**Small ribosomal subunit protein uS17 (rpsQ) in Vibrio cholerae**

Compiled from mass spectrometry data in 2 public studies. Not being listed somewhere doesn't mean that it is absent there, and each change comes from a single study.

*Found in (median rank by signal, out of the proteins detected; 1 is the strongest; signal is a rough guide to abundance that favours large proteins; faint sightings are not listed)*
cultured cells: #130 of 2200 (1 study)

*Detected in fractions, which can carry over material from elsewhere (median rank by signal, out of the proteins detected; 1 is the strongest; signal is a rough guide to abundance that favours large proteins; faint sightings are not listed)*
cultured cells, membranes: #410 of 1700 (1 study)

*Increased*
luxO and hapR double knockout vs luxO knockout — Vibrio cholerae cells — 1.3x (n=4)

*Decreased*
rpoN knockout vs wild type — Vibrio cholerae cells — 1.7x (n=4)
luxO knockout vs wild type — Vibrio cholerae cells — 1.5x (n=4)